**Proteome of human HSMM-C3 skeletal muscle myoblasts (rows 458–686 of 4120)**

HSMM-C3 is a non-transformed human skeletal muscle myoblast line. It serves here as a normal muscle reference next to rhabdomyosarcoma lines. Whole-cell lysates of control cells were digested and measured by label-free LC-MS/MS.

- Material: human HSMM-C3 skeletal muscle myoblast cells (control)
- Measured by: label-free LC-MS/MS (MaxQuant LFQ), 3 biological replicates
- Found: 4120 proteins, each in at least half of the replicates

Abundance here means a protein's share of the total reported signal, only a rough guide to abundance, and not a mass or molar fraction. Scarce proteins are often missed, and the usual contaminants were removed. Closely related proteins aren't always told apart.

| Rank | Gene | Protein | Amount (%) |
| --- | --- | --- | --- |
| 458 | PGD | 6-phosphogluconate dehydrogenase, decarboxylating | 0.035 |
| 459 | SH3BGRL3 | SH3 domain-binding glutamic acid-rich-like protein 3 | 0.035 |
| 460 | IARS2 | Isoleucine--tRNA ligase, mitochondrial | 0.035 |
| 461 | SF3A1 | Splicing factor 3A subunit 1 | 0.034 |
| 462 | RPL21 | Large ribosomal subunit protein eL21 | 0.034 |
| 463 | BAZ1B | Tyrosine-protein kinase BAZ1B | 0.034 |
| 464 | ARF1/ARF3 | ADP-ribosylation factor 1 | 0.034 |
| 465 | ERLIN1 | Erlin-1 | 0.034 |
| 466 | CLIC4 | Chloride intracellular channel protein 4 | 0.034 |
| 467 | P4HA1 | Prolyl 4-hydroxylase subunit alpha-1 | 0.034 |
| 468 | CTNNA1 | Catenin alpha-1 | 0.034 |
| 469 | LAMC1 | Laminin subunit gamma-1 | 0.034 |
| 470 | CHCHD3 | MICOS complex subunit MIC19 | 0.034 |
| 471 | PCYOX1 | Prenylcysteine oxidase 1 | 0.034 |
| 472 | RAB6A | Ras-related protein Rab-6A | 0.034 |
| 473 | PSMC2 | 26S proteasome regulatory subunit 7 | 0.033 |
| 474 | TMED9 | Transmembrane emp24 domain-containing protein 9 | 0.033 |
| 475 | TOMM70 | Mitochondrial import receptor subunit TOM70 | 0.033 |
| 476 | IMPDH2 | Inosine-5'-monophosphate dehydrogenase 2 | 0.033 |
| 477 | PSMD2 | 26S proteasome non-ATPase regulatory subunit 2 | 0.033 |
| 478 | PSME1 | Proteasome activator complex subunit 1 | 0.033 |
| 479 | MDH1 | Malate dehydrogenase, cytoplasmic | 0.033 |
| 480 | HDLBP | Vigilin | 0.033 |
| 481 | POR | NADPH--cytochrome P450 reductase | 0.033 |
| 482 | RECQL | ATP-dependent DNA helicase Q1 | 0.033 |
| 483 | RAC1/RAC2 | Ras-related C3 botulinum toxin substrate 1 | 0.033 |
| 484 | ACTR3 | Actin-related protein 3 | 0.033 |
| 485 | RPL27A | Large ribosomal subunit protein uL15 | 0.033 |
| 486 | AGPS | Alkyldihydroxyacetonephosphate synthase, peroxisomal | 0.033 |
| 487 | GALNT2 | Polypeptide N-acetylgalactosaminyltransferase 2 | 0.033 |
| 488 | G3BP1 | Ras GTPase-activating protein-binding protein 1 | 0.033 |
| 489 | DDX1 | ATP-dependent RNA helicase DDX1 | 0.033 |
| 490 | FSCN1 | Fascin | 0.033 |
| 491 | DPYSL2 | Dihydropyrimidinase-related protein 2 | 0.032 |
| 492 | RPL31 | Large ribosomal subunit protein eL31 | 0.032 |
| 493 | PLOD3 | Multifunctional procollagen lysine hydroxylase and glycosyltransferase LH3 | 0.032 |
| 494 | ARPC2 | Actin-related protein 2/3 complex subunit 2 | 0.032 |
| 495 | AKR1B1 | Aldo-keto reductase family 1 member B1 | 0.032 |
| 496 | EHD2 | EH domain-containing protein 2 | 0.032 |
| 497 | CPNE3 | Copine-3 | 0.032 |
| 498 | HMGN2 | Non-histone chromosomal protein HMG-17 | 0.032 |
| 499 | ACIN1 | Apoptotic chromatin condensation inducer in the nucleus | 0.032 |
| 500 | BSG | Basigin | 0.032 |
| 501 | ARHGDIA | Rho GDP-dissociation inhibitor 1 | 0.032 |
| 502 | VAPB | Vesicle-associated membrane protein-associated protein B/C | 0.032 |
| 503 | PSIP1 | PC4 and SFRS1-interacting protein | 0.032 |
| 504 | CAND1 | Cullin-associated NEDD8-dissociated protein 1 | 0.032 |
| 505 | SRRM2 | Serine/arginine repetitive matrix protein 2 | 0.032 |
| 506 | NUP155 | Nuclear pore complex protein Nup155 | 0.031 |
| 507 | PSMD3 | 26S proteasome non-ATPase regulatory subunit 3 | 0.031 |
| 508 | CTNND1 | Catenin delta-1 | 0.031 |
| 509 | SEPTIN2 | Septin-2 | 0.031 |
| 510 | TNPO1 | Transportin-1 | 0.031 |
| 511 | GSTP1 | Glutathione S-transferase P | 0.031 |
| 512 | HSD17B10 | 3-hydroxyacyl-CoA dehydrogenase type-2 | 0.031 |
| 513 | RAB1B/RAB1C | Ras-related protein Rab-1B | 0.031 |
| 514 | CLTA | Clathrin light chain A | 0.031 |
| 515 | TRA2B | Transformer-2 protein homolog beta | 0.031 |
| 516 | RUVBL2 | RuvB-like 2 | 0.031 |
| 517 | SPCS2 | Signal peptidase complex subunit 2 | 0.031 |
| 518 | ARL6IP5 | PRA1 family protein 3 | 0.031 |
| 519 | PSMA2 | Proteasome subunit alpha type-2 | 0.031 |
| 520 | MTHFD1L | Monofunctional C1-tetrahydrofolate synthase, mitochondrial | 0.031 |
| 521 | DYNLL1 | Dynein light chain 1, cytoplasmic | 0.031 |
| 522 | SET/SETSIP | Protein SET | 0.031 |
| 523 | LMO7 | LIM domain only protein 7 | 0.031 |
| 524 | IARS1 | Isoleucine--tRNA ligase, cytoplasmic | 0.03 |
| 525 | PARK7 | Parkinson disease protein 7 | 0.03 |
| 526 | TPT1 | Translationally-controlled tumor protein | 0.03 |
| 527 | GARS1 | Glycine--tRNA ligase | 0.03 |
| 528 | LAP3 | Cytosol aminopeptidase | 0.03 |
| 529 | NPEPPS | Puromycin-sensitive aminopeptidase | 0.03 |
| 530 | HNRNPA0 | Heterogeneous nuclear ribonucleoprotein A0 | 0.03 |
| 531 | CALD1 | Caldesmon | 0.03 |
| 532 | DBN1 | Drebrin | 0.03 |
| 533 | RPL23A | Large ribosomal subunit protein uL23 | 0.03 |
| 534 | CAPN2 | Calpain-2 catalytic subunit | 0.03 |
| 535 | SRP9 | Signal recognition particle 9 kDa protein | 0.03 |
| 536 | CTNNB1 | Catenin beta-1 | 0.03 |
| 537 | MANF | Mesencephalic astrocyte-derived neurotrophic factor | 0.03 |
| 538 | TFRC | Transferrin receptor protein 1 | 0.03 |
| 539 | FDXR | NADPH:adrenodoxin oxidoreductase, mitochondrial | 0.03 |
| 540 | PRMT1 | Protein arginine N-methyltransferase 1 | 0.03 |
| 541 | SNRPD1 | Small nuclear ribonucleoprotein Sm D1 | 0.03 |
| 542 | SFXN3 | Sideroflexin-3 | 0.029 |
| 543 | S100A16 | Protein S100-A16 | 0.029 |
| 544 | EIF2S3/EIF2S3B | Eukaryotic translation initiation factor 2 subunit 3 | 0.029 |
| 545 | RPS26/RPS26P11 | Small ribosomal subunit protein eS26 | 0.029 |
| 546 | NASP | Nuclear autoantigenic sperm protein | 0.029 |
| 547 | TUBB6 | Tubulin beta-6 chain | 0.029 |
| 548 | PDHA1 | Pyruvate dehydrogenase E1 component subunit alpha, somatic form, mitochondrial | 0.029 |
| 549 | NUP98 | Nuclear pore complex protein Nup98-Nup96 | 0.029 |
| 550 | MYDGF | Myeloid-derived growth factor | 0.029 |
| 551 | HDAC2 | Histone deacetylase 2 | 0.029 |
| 552 | TAF15 | TATA-binding protein-associated factor 2N | 0.029 |
| 553 | PSMC6 | 26S proteasome regulatory subunit 10B | 0.029 |
| 554 | LONP1 | Lon protease homolog, mitochondrial | 0.029 |
| 555 | SNRPB/SNRPN | Small nuclear ribonucleoprotein-associated proteins B and B' | 0.029 |
| 556 | PRPF6 | Pre-mRNA-processing factor 6 | 0.029 |
| 557 | RNH1 | Ribonuclease inhibitor | 0.029 |
| 558 | RPS14 | Small ribosomal subunit protein uS11 | 0.028 |
| 559 | MOGS | Mannosyl-oligosaccharide glucosidase | 0.028 |
| 560 | POGLUT3 | Protein O-glucosyltransferase 3 | 0.028 |
| 561 | XPO1 | Exportin-1 | 0.028 |
| 562 | YBX1 | Y-box-binding protein 1 | 0.028 |
| 563 | MTCH2 | Mitochondrial carrier homolog 2 | 0.028 |
| 564 | PSMA7 | Proteasome subunit alpha type-7 | 0.028 |
| 565 | TMX3 | Protein disulfide-isomerase TMX3 | 0.028 |
| 566 | PTGES3 | Prostaglandin E synthase 3 | 0.028 |
| 567 | SEPTIN7 | Septin-7 | 0.028 |
| 568 | STOML2 | Stomatin-like protein 2, mitochondrial | 0.028 |
| 569 | SRP14 | Signal recognition particle 14 kDa protein | 0.028 |
| 570 | EIF4G1 | Eukaryotic translation initiation factor 4 gamma 1 | 0.028 |
| 571 | PSMD13 | 26S proteasome non-ATPase regulatory subunit 13 | 0.028 |
| 572 | SLC25A24 | Mitochondrial adenyl nucleotide antiporter SLC25A24 | 0.028 |
| 573 | CYC1 | Cytochrome c1, heme protein, mitochondrial | 0.028 |
| 574 | SAFB | Scaffold attachment factor B1 | 0.027 |
| 575 | PSMC1 | 26S proteasome regulatory subunit 4 | 0.027 |
| 576 | MAN2A1 | Alpha-mannosidase 2 | 0.027 |
| 577 | TFAM | Transcription factor A, mitochondrial | 0.027 |
| 578 | UHRF1 | E3 ubiquitin-protein ligase UHRF1 | 0.027 |
| 579 | RPL36 | Large ribosomal subunit protein eL36 | 0.027 |
| 580 | GBE1 | 1,4-alpha-glucan-branching enzyme | 0.027 |
| 581 | RAB5C | Ras-related protein Rab-5C | 0.027 |
| 582 | CAPZB | F-actin-capping protein subunit beta | 0.027 |
| 583 | HCFC1 | Host cell factor 1 | 0.027 |
| 584 | COLGALT1 | Procollagen galactosyltransferase 1 | 0.027 |
| 585 | PAICS | Bifunctional phosphoribosylaminoimidazole carboxylase/phosphoribosylaminoimidazole succinocarboxamide synthetase | 0.027 |
| 586 | U2AF2 | Splicing factor U2AF 65 kDa subunit | 0.027 |
| 587 | CCAR2 | Cell cycle and apoptosis regulator protein 2 | 0.027 |
| 588 | EZR | Ezrin | 0.027 |
| 589 | EMD | Emerin | 0.027 |
| 590 | SRSF4 | Serine/arginine-rich splicing factor 4 | 0.027 |
| 591 | CNPY2 | Protein canopy homolog 2 | 0.027 |
| 592 | RPS27A | Ubiquitin-ribosomal protein eS31 fusion protein | 0.027 |
| 593 | PDHB | Pyruvate dehydrogenase E1 component subunit beta, mitochondrial | 0.027 |
| 594 | RPS23 | Small ribosomal subunit protein uS12 | 0.027 |
| 595 | TXN | Thioredoxin | 0.027 |
| 596 | SF3A2 | Splicing factor 3A subunit 2 | 0.027 |
| 597 | EIF3C/EIF3CL | Eukaryotic translation initiation factor 3 subunit C | 0.027 |
| 598 | FUS | RNA-binding protein FUS | 0.026 |
| 599 | MAT2A | S-adenosylmethionine synthase isoform type-2 | 0.026 |
| 600 | CAPZA1 | F-actin-capping protein subunit alpha-1 | 0.026 |
| 601 | PRKAR1A | cAMP-dependent protein kinase type I-alpha regulatory subunit | 0.026 |
| 602 | TMEM43 | Transmembrane protein 43 | 0.026 |
| 603 | COPB1 | Coatomer subunit beta | 0.026 |
| 604 | PDS5B | Sister chromatid cohesion protein PDS5 homolog B | 0.026 |
| 605 | IPO7 | Importin-7 | 0.026 |
| 606 | ABCD3 | ATP-binding cassette sub-family D member 3 | 0.026 |
| 607 | TUBB8/TUBB8B | Tubulin beta-8 chain | 0.026 |
| 608 | ECH1 | Delta(3,5)-Delta(2,4)-dienoyl-CoA isomerase, mitochondrial | 0.026 |
| 609 | RPS24 | Small ribosomal subunit protein eS24 | 0.026 |
| 610 | SEPTIN9 | Septin-9 | 0.026 |
| 611 | EIF3B | Eukaryotic translation initiation factor 3 subunit B | 0.026 |
| 612 | OPA1 | Dynamin-like GTPase OPA1, mitochondrial | 0.026 |
| 613 | SNRPA | U1 small nuclear ribonucleoprotein A | 0.026 |
| 614 | LASP1 | LIM and SH3 domain protein 1 | 0.025 |
| 615 | MAP1B | Microtubule-associated protein 1B | 0.025 |
| 616 | PGRMC1 | Membrane-associated progesterone receptor component 1 | 0.025 |
| 617 | ALDH9A1 | 4-trimethylaminobutyraldehyde dehydrogenase | 0.025 |
| 618 | PSMC3 | 26S proteasome regulatory subunit 6A | 0.025 |
| 619 | SMU1 | WD40 repeat-containing protein SMU1 | 0.025 |
| 620 | NOP56 | Nucleolar protein 56 | 0.025 |
| 621 | RBM25 | RNA-binding protein 25 | 0.025 |
| 622 | ATAD3B | ATPase family AAA domain-containing protein 3B | 0.025 |
| 623 | MYBBP1A | Myb-binding protein 1A | 0.025 |
| 624 | TRIM72 | Tripartite motif-containing protein 72 | 0.025 |
| 625 | ATIC | Bifunctional purine biosynthesis protein ATIC | 0.025 |
| 626 | RPL22L1 | Ribosomal protein eL22-like | 0.025 |
| 627 | CTNNA2 | Catenin alpha-2 | 0.025 |
| 628 | MACF1 | Microtubule-actin cross-linking factor 1, isoforms 1/2/3/4/5 | 0.025 |
| 629 | PCK2 | Phosphoenolpyruvate carboxykinase [GTP], mitochondrial | 0.025 |
| 630 | RANBP1 | Ran-specific GTPase-activating protein | 0.025 |
| 631 | ALDH18A1 | Delta-1-pyrroline-5-carboxylate synthase | 0.025 |
| 632 | COPB2 | Coatomer subunit beta' | 0.025 |
| 633 | OCIAD1 | OCIA domain-containing protein 1 | 0.024 |
| 634 | U2AF1/U2AF1L4 | Splicing factor U2AF 35 kDa subunit | 0.024 |
| 635 | HSPH1 | Heat shock protein 105 kDa | 0.024 |
| 636 | LAMP1 | Lysosome-associated membrane glycoprotein 1 | 0.024 |
| 637 | SCARB2 | Lysosome membrane protein 2 | 0.024 |
| 638 | RPLP1 | Large ribosomal subunit protein P1 | 0.024 |
| 639 | RPL37A | Large ribosomal subunit protein eL43 | 0.024 |
| 640 | DCTN2 | Dynactin subunit 2 | 0.024 |
| 641 | PDLIM3 | PDZ and LIM domain protein 3 | 0.024 |
| 642 | DARS1 | Aspartate--tRNA ligase, cytoplasmic | 0.024 |
| 643 | SMARCC1 | SWI/SNF complex subunit SMARCC1 | 0.024 |
| 644 | GTF2I | General transcription factor II-I | 0.024 |
| 645 | FKBP9 | Peptidyl-prolyl cis-trans isomerase FKBP9 | 0.024 |
| 646 | TICAM2/TMED7 | TIR domain-containing adapter molecule 2 | 0.024 |
| 647 | SAMM50 | Sorting and assembly machinery component 50 homolog | 0.024 |
| 648 | RTCB | RNA-splicing ligase RtcB homolog | 0.024 |
| 649 | COPG1 | Coatomer subunit gamma-1 | 0.024 |
| 650 | PSMC4 | 26S proteasome regulatory subunit 6B | 0.023 |
| 651 | KIF5B | Kinesin-1 heavy chain | 0.023 |
| 652 | PSMC5 | 26S proteasome regulatory subunit 8 | 0.023 |
| 653 | CCDC47 | PAT complex subunit CCDC47 | 0.023 |
| 654 | CBX3 | Chromobox protein homolog 3 | 0.023 |
| 655 | FAF2 | FAS-associated factor 2 | 0.023 |
| 656 | MARCKS | Myristoylated alanine-rich C-kinase substrate | 0.023 |
| 657 | ACTR2 | Actin-related protein 2 | 0.023 |
| 658 | FUBP3 | Far upstream element-binding protein 3 | 0.023 |
| 659 | EMC1 | ER membrane protein complex subunit 1 | 0.023 |
| 660 | RCN3 | Reticulocalbin-3 | 0.023 |
| 661 | ACAD9 | Complex I assembly factor ACAD9, mitochondrial | 0.023 |
| 662 | SMARCA4 | SWI/SNF-related matrix-associated actin-dependent regulator of chromatin subfamily A member 4 | 0.023 |
| 663 | CAPRIN1 | Caprin-1 | 0.023 |
| 664 | TBL2 | Transducin beta-like protein 2 | 0.023 |
| 665 | H1-10 | Histone H1.10 | 0.023 |
| 666 | SMC2 | Structural maintenance of chromosomes protein 2 | 0.023 |
| 667 | NAP1L1 | Nucleosome assembly protein 1-like 1 | 0.023 |
| 668 | NRP1 | Neuropilin-1 | 0.023 |
| 669 | RPS15 | Small ribosomal subunit protein uS19 | 0.023 |
| 670 | MRPL12 |  | 0.023 |
| 671 | DAZAP1 | DAZ-associated protein 1 | 0.023 |
| 672 | ANXA4 | Annexin A4 | 0.023 |
| 673 | ATP5F1E/ATP5F1EP2 | ATP synthase F(1) complex subunit epsilon, mitochondrial | 0.022 |
| 674 | MTA2 | Metastasis-associated protein MTA2 | 0.022 |
| 675 | TOMM40 | Mitochondrial import receptor subunit TOM40 homolog | 0.022 |
| 676 | CCDC158 | Coiled-coil domain-containing protein 158 | 0.022 |
| 677 | BCLAF1 | Bcl-2-associated transcription factor 1 | 0.022 |
| 678 | PABPN1/BCL2L2 | Polyadenylate-binding protein 2 | 0.022 |
| 679 | RBBP4 | Histone-binding protein RBBP4 | 0.022 |
| 680 | FBL | rRNA 2'-O-methyltransferase fibrillarin | 0.022 |
| 681 | SLIRP | SRA stem-loop-interacting RNA-binding protein, mitochondrial | 0.022 |
| 682 | SMCHD1 | Structural maintenance of chromosomes flexible hinge domain-containing protein 1 | 0.022 |
| 683 | CBX5 | Chromobox protein homolog 5 | 0.022 |
| 684 | TOR1AIP1 | Torsin-1A-interacting protein 1 | 0.022 |
| 685 | SMC4 | Structural maintenance of chromosomes protein 4 | 0.022 |
| 686 | FAM3C | Protein FAM3C | 0.022 |